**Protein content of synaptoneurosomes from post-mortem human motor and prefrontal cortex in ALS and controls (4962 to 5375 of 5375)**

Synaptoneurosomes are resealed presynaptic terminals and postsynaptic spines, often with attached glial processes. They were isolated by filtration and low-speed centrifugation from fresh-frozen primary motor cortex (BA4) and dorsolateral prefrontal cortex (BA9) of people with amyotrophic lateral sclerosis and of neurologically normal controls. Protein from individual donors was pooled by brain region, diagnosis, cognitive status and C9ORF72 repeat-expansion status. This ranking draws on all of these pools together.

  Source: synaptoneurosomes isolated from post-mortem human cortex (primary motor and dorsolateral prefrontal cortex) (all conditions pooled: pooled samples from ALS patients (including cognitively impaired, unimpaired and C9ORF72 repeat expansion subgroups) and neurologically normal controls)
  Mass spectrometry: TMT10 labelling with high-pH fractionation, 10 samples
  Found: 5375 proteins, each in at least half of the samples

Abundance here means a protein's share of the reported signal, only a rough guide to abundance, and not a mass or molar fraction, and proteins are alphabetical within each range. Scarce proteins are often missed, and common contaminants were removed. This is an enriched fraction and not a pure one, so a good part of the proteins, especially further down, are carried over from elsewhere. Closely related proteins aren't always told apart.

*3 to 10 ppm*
  ABCC1, Multidrug resistance-associated protein 1
  ABRACL, Costars family protein ABRACL
  ACAD10, Acyl-CoA dehydrogenase family member 10
  ACIN1, Apoptotic chromatin condensation inducer in the nucleus
  ACVR1, Activin receptor type-1
  ADA, Adenosine deaminase
  AKR7A3, Aldo-keto reductase family 7 member A3
  ALDH1A3, Retinaldehyde dehydrogenase 3
  ALG1, Chitobiosyldiphosphodolichol beta-mannosyltransferase
  ALKBH5, RNA demethylase ALKBH5
  ALYREF, THO complex subunit 4
  AMDHD2, N-acetylglucosamine-6-phosphate deacetylase
  ANGEL2, Protein angel homolog 2
  ANKH, Mineralization regulator ANKH
  ANKLE2, Ankyrin repeat and LEM domain-containing protein 2
  ANKRD13A, Ankyrin repeat domain-containing protein 13A
  ANKRD17, Ankyrin repeat domain-containing protein 17
  ARFIP1, Arfaptin-1
  ARHGEF17, Rho guanine nucleotide exchange factor 17
  ARIH2, E3 ubiquitin-protein ligase ARIH2
  ASPHD1, Aspartate beta-hydroxylase domain-containing protein 1
  ATP13A3, Polyamine-transporting ATPase 13A3
  B2M, Beta-2-microglobulin
  B3GAT3, Galactosylgalactosylxylosylprotein 3-beta-glucuronosyltransferase 3
  BAALC, Brain and acute leukemia cytoplasmic protein
  BAG4, BAG family molecular chaperone regulator 4
  BOLA2, BolA-like protein 2
  BRINP3, BMP/retinoic acid-inducible neural-specific protein 3
  BTD, Biotinidase
  C17orf75, Protein Njmu-R1
  C1QTNF4, Complement C1q tumor necrosis factor-related protein 4
  C1S/MASP1, Complement C1s subcomponent
  C7orf25, UPF0415 protein C7orf25
  CA3, Carbonic anhydrase 3
  CA5B, Carbonic anhydrase 5B, mitochondrial
  CACNG7, Voltage-dependent calcium channel gamma-7 subunit
  CAPS, Calcyphosin
  CASD1, N-acetylneuraminate (7)9-O-acetyltransferase
  CAVIN1, Caveolae-associated protein 1
  CBX3, Chromobox protein homolog 3
  CDC27, Cell division cycle protein 27 homolog
  CDH18, Cadherin-18
  CDH22, Cadherin-22
  CDH7, Cadherin-7
  CDR2L, Cerebellar degeneration-related protein 2-like
  CIAO2B, Cytosolic iron-sulfur assembly component 2B
  CKM, Creatine kinase M-type
  CLPX, ATP-dependent clpX-like chaperone, mitochondrial
  CMTM4, CKLF-like MARVEL transmembrane domain-containing protein 4
  CNOT9, CCR4-NOT transcription complex subunit 9
  COA1, Cytochrome c oxidase assembly factor 1 homolog
  COLGALT1, Procollagen galactosyltransferase 1
  COMMD4, COMM domain-containing protein 4
  COPZ1, Coatomer subunit zeta-1
  COQ8B, Atypical kinase COQ8B, mitochondrial
  COX7A1, Cytochrome c oxidase subunit 7A1, mitochondrial
  CRPPA, D-ribitol-5-phosphate cytidylyltransferase
  CSMD3, CUB and sushi domain-containing protein 3
  CSNK1D, Casein kinase I isoform delta
  CSNK1G1, Casein kinase I isoform gamma-1
  CSPG5, Chondroitin sulfate proteoglycan 5
  CTIF, CBP80/20-dependent translation initiation factor
  CUTC, Copper homeostasis protein cutC homolog
  DAPK1, Death-associated protein kinase 1
  DAZAP1, DAZ-associated protein 1
  DHCR24, Delta(24)-sterol reductase
  DKC1, H/ACA ribonucleoprotein complex subunit DKC1
  DMAC2, Distal membrane-arm assembly complex protein 2
  DNAAF5, Dynein axonemal assembly factor 5
  DUSP22, Dual specificity protein phosphatase 22
  DUSP23, Dual specificity protein phosphatase 23
  EFNB3, Ephrin-B3
  EPHA6, Ephrin type-A receptor 6
  ERAL1, GTPase Era, mitochondrial
  ERLIN1, Erlin-1
  EXTL2, Exostosin-like 2
  F13A1, Coagulation factor XIII A chain
  FADS3, Fatty acid desaturase 3
  FAIM, Fas apoptotic inhibitory molecule 1
  FAM120B, Constitutive coactivator of peroxisome proliferator-activated receptor gamma
  FAS, Tumor necrosis factor receptor superfamily member 6
  FDX2, Ferredoxin-2, mitochondrial
  FHIP2B, FHF complex subunit HOOK-interacting protein 2B
  FKBP9, Peptidyl-prolyl cis-trans isomerase FKBP9
  FLCN, Folliculin
  FOCAD, Focadhesin
  FRS3, Fibroblast growth factor receptor substrate 3
  FUBP3, Far upstream element-binding protein 3
  GALM, Galactose mutarotase
  GAN, Gigaxonin
  GFM2, Ribosome-releasing factor 2, mitochondrial
  GIGYF1, GRB10-interacting GYF protein 1
  GJC2, Gap junction gamma-2 protein
  GLYR1, Cytokine-like nuclear factor N-PAC
  GPAT4, Glycerol-3-phosphate acyltransferase 4
  GRID2, Glutamate receptor ionotropic, delta-2
  GRIK5, Glutamate receptor ionotropic, kainate 5
  GTF2I, General transcription factor II-I
  HDDC2, 5'-deoxynucleotidase HDDC2
  HDDC3, Guanosine-3',5'-bis(diphosphate) 3'-pyrophosphohydrolase MESH1
  HMBS, Porphobilinogen deaminase
  HRG, Histidine-rich glycoprotein
  INPP5D, Phosphatidylinositol 3,4,5-trisphosphate 5-phosphatase 1
  IPO13, Importin-13
  IRAG1, Inositol 1,4,5-triphosphate receptor associated 1
  ITGAX, Integrin alpha-X
  ITPA, Inosine triphosphate pyrophosphatase
  JAGN1, Protein jagunal homolog 1
  JOSD1, Josephin-1
  JPT2, Jupiter microtubule associated homolog 2
  KBTBD2, Kelch repeat and BTB domain-containing protein 2
  KBTBD3, Kelch repeat and BTB domain-containing protein 3
  KBTBD6, Kelch repeat and BTB domain-containing protein 6
  KCNC1, Voltage-gated potassium channel KCNC1
  KCTD4, BTB/POZ domain-containing protein KCTD4
  KIF14, Kinesin-like protein KIF14
  KNG1, Kininogen-1
  LAMB2, Laminin subunit beta-2
  LAMTOR5, Ragulator complex protein LAMTOR5
  LDAH, Lipid droplet-associated hydrolase
  LIAS, Lipoyl synthase, mitochondrial
  LLGL2, LLGL scribble cell polarity complex component 2
  LMCD1, LIM and cysteine-rich domains protein 1
  LMF1, Lipase maturation factor 1
  LMF2, Lipase maturation factor 2
  LPAR1, Lysophosphatidic acid receptor 1
  LRFN1, Leucine-rich repeat and fibronectin type III domain-containing protein 1
  LRFN5, Leucine-rich repeat and fibronectin type-III domain-containing protein 5
  LSM14A, Protein LSM14 homolog A
  LYST, Lysosomal-trafficking regulator
  LYZ, Lysozyme C
  MAGOH/MAGOHB, Protein mago nashi homolog
  MAP3K4, Mitogen-activated protein kinase kinase kinase 4
  MBNL2/MBNL1, Muscleblind-like protein 2
  MICAL1, [F-actin]-monooxygenase MICAL1
  MINPP1, Multiple inositol polyphosphate phosphatase 1
  MLIP, Muscular LMNA-interacting protein
  MOAP1, Modulator of apoptosis 1
  MOCS3, Adenylyltransferase and sulfurtransferase MOCS3
  MRM1, rRNA methyltransferase 1, mitochondrial
  MRPL20, Large ribosomal subunit protein bL20m
  MRPL35, Large ribosomal subunit protein bL35m
  MRPL54, Large ribosomal subunit protein mL54
  MTA2, Metastasis-associated protein MTA2
  MTHFR, Methylenetetrahydrofolate reductase (NADPH)
  MTIF3, Translation initiation factor IF-3, mitochondrial
  MTMR14, Phosphatidylinositol-3,5-bisphosphate 3-phosphatase MTMR14
  MTUS2, Microtubule-associated tumor suppressor candidate 2
  MX1, Interferon-induced GTP-binding protein Mx1
  MYL1, Myosin light chain 1/3, skeletal muscle isoform
  MYO9B, Unconventional myosin-IXb
  N4BP1, NEDD4-binding protein 1
  NASP, Nuclear autoantigenic sperm protein
  NAT14, Probable N-acetyltransferase 14
  NCBP2, Nuclear cap-binding protein subunit 2
  NECAB3, N-terminal EF-hand calcium-binding protein 3
  NECAP2, Adaptin ear-binding coat-associated protein 2
  NECTIN3, Nectin-3
  NEU3, Sialidase-3
  NHEJ1, Non-homologous end-joining factor 1
  NINJ2, Ninjurin-2
  NLGN1, Neuroligin-1
  NOCT, Nocturnin
  NPRL3, GATOR1 complex protein NPRL3
  NRBF2, Nuclear receptor-binding factor 2
  NUDT1, Oxidized purine nucleoside triphosphate hydrolase
  NUMA1, Nuclear mitotic apparatus protein 1
  NXF1, Nuclear RNA export factor 1
  OXNAD1, Oxidoreductase NAD-binding domain-containing protein 1
  PALD1, Paladin
  PARG, Poly(ADP-ribose) glycohydrolase
  PAXX, Protein PAXX
  PCBP3, Poly(rC)-binding protein 3
  PCNA, Proliferating cell nuclear antigen
  PDE4A, 3',5'-cyclic-AMP phosphodiesterase 4A
  PDIA2, Protein disulfide-isomerase A2
  PDXDC1, Pyridoxal-dependent decarboxylase domain-containing protein 1
  PHYKPL, 5-phosphohydroxy-L-lysine phospho-lyase
  PKN1, Serine/threonine-protein kinase N1
  PLCB3, 1-phosphatidylinositol 4,5-bisphosphate phosphodiesterase beta-3
  PLEKHG3, Pleckstrin homology domain-containing family G member 3
  PLEKHG5, Pleckstrin homology domain-containing family G member 5
  PLIN4, Perilipin-4
  PLRG1, Pleiotropic regulator 1
  PLTP, Phospholipid transfer protein
  PLXNA3, Plexin-A3
  PNPLA7, Patatin-like phospholipase domain-containing protein 7
  POF1B, Protein POF1B
  POLR1C, DNA-directed RNA polymerases I and III subunit RPAC1
  POLR2I, DNA-directed RNA polymerase II subunit RPB9
  POLRMT, DNA-directed RNA polymerase, mitochondrial
  PPL, Periplakin
  PPP1R11, E3 ubiquitin-protein ligase PPP1R11
  PPP1R16A, Protein phosphatase 1 regulatory subunit 16A
  PRELP, Prolargin
  PRKG2, cGMP-dependent protein kinase 2
  PRRC1, Protein PRRC1
  PSEN1, Presenilin-1
  PSMB10, Proteasome subunit beta type-10
  PSMG1, Proteasome assembly chaperone 1
  PTBP2, Polypyrimidine tract-binding protein 2
  PTDSS2, Phosphatidylserine synthase 2
  PTPN12, Tyrosine-protein phosphatase non-receptor type 12
  PTRH2, Peptidyl-tRNA hydrolase 2, mitochondrial
  PTTG1IP, Pituitary tumor-transforming gene 1 protein-interacting protein
  PXMP4, Peroxisomal membrane protein 4
  QTRT1, Queuine tRNA-ribosyltransferase catalytic subunit 1
  R3HDM1, R3H domain-containing protein 1
  RALGPS1, Ras-specific guanine nucleotide-releasing factor RalGPS1
  RARS2, Probable arginine--tRNA ligase, mitochondrial
  RBBP7, Histone-binding protein RBBP7
  RBM14, RNA-binding protein 14
  RBP4, Retinol-binding protein 4
  RECQL, ATP-dependent DNA helicase Q1
  RGCC, Regulator of cell cycle RGCC
  RICTOR, Rapamycin-insensitive companion of mTOR
  RIGI, Antiviral innate immune response receptor RIG-I
  RNF114, E3 ubiquitin-protein ligase RNF114
  RNF5, E3 ubiquitin-protein ligase RNF5
  S100A4, Protein S100-A4
  SAMD14, Sterile alpha motif domain-containing protein 14
  SARAF, Store-operated calcium entry-associated regulatory factor
  SARNP, SAP domain-containing ribonucleoprotein
  SCAMP2, Secretory carrier-associated membrane protein 2
  SDF2L1, Stromal cell-derived factor 2-like protein 1
  SELENOO, Protein adenylyltransferase SelO, mitochondrial
  SELENOT, Thioredoxin reductase-like selenoprotein T
  SERPINC1, Antithrombin-III
  SF3A3, Splicing factor 3A subunit 3
  SF3B6, Splicing factor 3B subunit 6
  SGCE, Epsilon-sarcoglycan
  SIGMAR1, Sigma non-opioid intracellular receptor 1
  SIL1, Nucleotide exchange factor SIL1
  SLC1A1, Excitatory amino acid transporter 3
  SLC33A1, Acetyl-coenzyme A transporter 1
  SLC35B2, Adenosine 3'-phospho 5'-phosphosulfate transporter 1
  SLC39A12, Zinc transporter ZIP12
  SLC4A7, Sodium bicarbonate cotransporter 3
  SLIT1, Slit homolog 1 protein
  SLIT2, Slit homolog 2 protein
  SMARCA2/SMARCA4, SWI/SNF-related matrix-associated actin-dependent regulator of chromatin subfamily A member 2
  SMARCE1, SWI/SNF-related matrix-associated actin-dependent regulator of chromatin subfamily E member 1
  SNRNP40, U5 small nuclear ribonucleoprotein 40 kDa protein
  SNRPA, U1 small nuclear ribonucleoprotein A
  SNRPB2, U2 small nuclear ribonucleoprotein B''
  SNRPE, Small nuclear ribonucleoprotein E
  SNRPG/SNRPGP15, Small nuclear ribonucleoprotein G
  SNX13, Sorting nexin-13
  SNX8, Sorting nexin-8
  SPCS1, Signal peptidase complex subunit 1
  SPRYD3, SPRY domain-containing protein 3
  SRP19, Signal recognition particle 19 kDa protein
  STARD3, StAR-related lipid transfer protein 3
  SYNDIG1, Synapse differentiation-inducing gene protein 1
  SYT17, Synaptotagmin-17
  SZT2, KICSTOR complex protein SZT2
  TBC1D10A, TBC1 domain family member 10A
  TBL2, Transducin beta-like protein 2
  TBXAS1, Thromboxane-A synthase
  TCEAL2, Transcription elongation factor A protein-like 2
  TEKT4/MAFIP, Tektin-4
  TELO2, Telomere length regulation protein TEL2 homolog
  TERF2IP, Telomeric repeat-binding factor 2-interacting protein 1
  TESK1, Dual specificity testis-specific protein kinase 1
  TGM2, Protein-glutamine gamma-glutamyltransferase 2
  THUMPD3, tRNA (guanine(6)-N(2))-methyltransferase THUMP3
  TIMP2, Metalloproteinase inhibitor 2
  TMCC3, Transmembrane and coiled-coil domain protein 3
  TMEM145, Transmembrane protein 145
  TMEM178B, Transmembrane protein 178B
  TMEM68, DGAT1/2-independent enzyme synthesizing storage lipids
  TOR2A, Torsin-2A
  TRIM26, Tripartite motif-containing protein 26
  TRIP12, E3 ubiquitin-protein ligase TRIP12
  TRPM2, Transient receptor potential cation channel subfamily M member 2
  TXNDC9, Thioredoxin domain-containing protein 9
  TXNL4A, Thioredoxin-like protein 4A
  TXNL4B, Thioredoxin-like protein 4B
  TYK2, Non-receptor tyrosine-protein kinase TYK2
  UBAC2, Ubiquitin-associated domain-containing protein 2
  UBXN2B, UBX domain-containing protein 2B
  UNC80, Protein unc-80 homolog
  USP13, Ubiquitin carboxyl-terminal hydrolase 13
  USP30, Ubiquitin carboxyl-terminal hydrolase 30
  VARS2, Valine--tRNA ligase, mitochondrial
  VMA12, Vacuolar ATPase assembly protein VMA12
  VPS37A, Vacuolar protein sorting-associated protein 37A
  WDSUB1, WD repeat, SAM and U-box domain-containing protein 1
  YPEL5, Protein yippee-like 5
  YTHDF1, YTH domain-containing family protein 1
  ZC3H7A, Zinc finger CCCH domain-containing protein 7A
  ZFYVE26, Zinc finger FYVE domain-containing protein 26
  ZNRF2, E3 ubiquitin-protein ligase ZNRF2

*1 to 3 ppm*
  ABCC4, ATP-binding cassette sub-family C member 4
  ANKS1A, Ankyrin repeat and SAM domain-containing protein 1A
  ARFGAP3, ADP-ribosylation factor GTPase-activating protein 3
  ASPHD2, Aspartate beta-hydroxylase domain-containing protein 2
  ATP23, Mitochondrial inner membrane protease ATP23 homolog
  BCL2L1, Bcl-2-like protein 1
  BIN3, Bridging integrator 3
  C4A, Complement C4-A
  CA8, Carbonic anhydrase-related protein
  CABLES2, CDK5 and ABL1 enzyme substrate 2
  CARD19, Caspase recruitment domain-containing protein 19
  CASP3, Caspase-3
  CD109, CD109 antigen
  CDK5R2, Cyclin-dependent kinase 5 activator 2
  COG3, Conserved oligomeric Golgi complex subunit 3
  COG8, Conserved oligomeric Golgi complex subunit 8
  CSNK1G2, Casein kinase I isoform gamma-2
  CTDSPL, CTD small phosphatase-like protein
  CYB561, Transmembrane ascorbate-dependent reductase CYB561
  CYBB, NADPH oxidase 2
  DYNC2H1, Cytoplasmic dynein 2 heavy chain 1
  EIF1AD, Probable RNA-binding protein EIF1AD
  ELP4, Elongator complex protein 4
  ENPP2, Autotaxin
  EPPK1, Epiplakin
  FERMT3, Fermitin family homolog 3
  FIG4, Polyphosphoinositide phosphatase
  FOXK1, Forkhead box protein K1
  FUCA1, Tissue alpha-L-fucosidase
  FUNDC1, FUN14 domain-containing protein 1
  GCC2, GRIP and coiled-coil domain-containing protein 2
  GDAP2, Ganglioside-induced differentiation-associated protein 2
  GOLIM4, Golgi integral membrane protein 4
  GPT, Alanine aminotransferase 1
  GPT2, Alanine aminotransferase 2
  HIGD1A/HIGD1C, HIG1 domain family member 1A, mitochondrial
  HSD17B7, 3-keto-steroid reductase/17-beta-hydroxysteroid dehydrogenase 7
  HTR1A, 5-hydroxytryptamine receptor 1A
  ISLR, Immunoglobulin superfamily containing leucine-rich repeat protein
  KIFC2, Kinesin-like protein KIFC2
  KPNA2, Importin subunit alpha-1
  LINGO2, Leucine-rich repeat and immunoglobulin-like domain-containing nogo receptor-interacting protein 2
  LRFN2, Leucine-rich repeat and fibronectin type-III domain-containing protein 2
  LRFN3, Leucine-rich repeat and fibronectin type-III domain-containing protein 3
  LRRC58, Leucine-rich repeat-containing protein 58
  LURAP1, Leucine rich adaptor protein 1
  MEGF8, Multiple epidermal growth factor-like domains protein 8
  MRPL52, Large ribosomal subunit protein mL52
  MTREX, Exosome RNA helicase MTR4
  MTRF1L, Peptide chain release factor 1-like, mitochondrial
  NAV3, Neuron navigator 3
  NDUFAF6, NADH dehydrogenase (ubiquinone) complex I, assembly factor 6
  NUDT18, 8-oxo-dGDP phosphatase NUDT18
  NUP88, Nuclear pore complex protein Nup88
  OSBPL10, Oxysterol-binding protein-related protein 10
  PCDHB7/PCDHB4/PCDHB3/…, Protocadherin beta-7
  PCDHGA3, Protocadherin gamma-A3
  PCNX3, Pecanex-like protein 3
  PDE6D, Retinal rod rhodopsin-sensitive cGMP 3',5'-cyclic phosphodiesterase subunit delta
  PIANP, PILR alpha-associated neural protein
  PLEKHO1, Pleckstrin homology domain-containing family O member 1
  POLR2C, DNA-directed RNA polymerase II subunit RPB3
  PRKCQ, Protein kinase C theta type
  PTCD1, Pentatricopeptide repeat-containing protein 1, mitochondrial
  PTP4A3, Protein tyrosine phosphatase type IVA 3
  PTPDC1, Protein tyrosine phosphatase domain-containing protein 1
  RAB34, Ras-related protein Rab-34
  RALY, RNA-binding protein Raly
  RENBP, N-acylglucosamine 2-epimerase
  RHOQ, Rho-related GTP-binding protein RhoQ
  RIMS4, Regulating synaptic membrane exocytosis protein 4
  RPUSD4, Pseudouridylate synthase RPUSD4, mitochondrial
  SASH1/SAMSN1, SAM and SH3 domain-containing protein 1
  SCIN, Scinderin
  SELENOI, Ethanolaminephosphotransferase 1
  SGSM3, Small G protein signaling modulator 3
  SLC12A7, Solute carrier family 12 member 7
  SLC25A17, Peroxisomal membrane protein PMP34
  SLC39A11, Zinc transporter ZIP11
  SLTM, SAFB-like transcription modulator
  SORCS1, VPS10 domain-containing receptor SorCS1
  SPHKAP, A-kinase anchor protein SPHKAP
  SPPL2B, Signal peptide peptidase-like 2B
  SRA1, Steroid receptor RNA activator 1
  SRXN1, Sulfiredoxin-1
  SSH2, Protein phosphatase Slingshot homolog 2
  SUMF2, Inactive C-alpha-formylglycine-generating enzyme 2
  TBC1D22B, TBC1 domain family member 22B
  TBC1D8, TBC1 domain family member 8
  TMC6, Transmembrane channel-like protein 6
  TMEM135, Transmembrane protein 135
  TMEM151A, Transmembrane protein 151A
  TMEM178A, Transmembrane protein 178A
  TRIM47, E3 ubiquitin-protein ligase TRIM47
  TRMU, Mitochondrial tRNA-specific 2-thiouridylase 1
  UBAP1, Ubiquitin-associated protein 1
  UNG, Uracil-DNA glycosylase
  XPO5, Exportin-5
  ZCCHC3, Zinc finger CCHC domain-containing protein 3

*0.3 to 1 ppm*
  ALKBH4, Alpha-ketoglutarate-dependent dioxygenase alkB homolog 4
  AMACR, Alpha-methylacyl-CoA racemase
  CDC5L, Cell division cycle 5-like protein
  CLPTM1L, Lipid scramblase CLPTM1L
  DCUN1D3, DCN1-like protein 3
  DISP2, Protein dispatched homolog 2
  DNAAF10, Dynein axonemal assembly factor 10
  DPH2, 2-(3-amino-3-carboxypropyl)histidine synthase subunit 2
  ENO3, Beta-enolase
  FRMPD4, FERM and PDZ domain-containing protein 4
  GOLT1B, Vesicle transport protein GOT1B
  GPN1, GPN-loop GTPase 1
  LRRC1, Leucine-rich repeat-containing protein 1
  NPEPL1, Probable aminopeptidase NPEPL1
  ORM2, Alpha-1-acid glycoprotein 2
  PRKG1, cGMP-dependent protein kinase 1
  SLC1A6, Excitatory amino acid transporter 4
  SLC25A26, Mitochondrial S-adenosylmethionine carrier protein
  STARD7, StAR-related lipid transfer protein 7, mitochondrial
  TMEM115, Transmembrane protein 115
  VMP1, Vacuole membrane protein 1

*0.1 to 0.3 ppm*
  WWP2, NEDD4-like E3 ubiquitin-protein ligase WWP2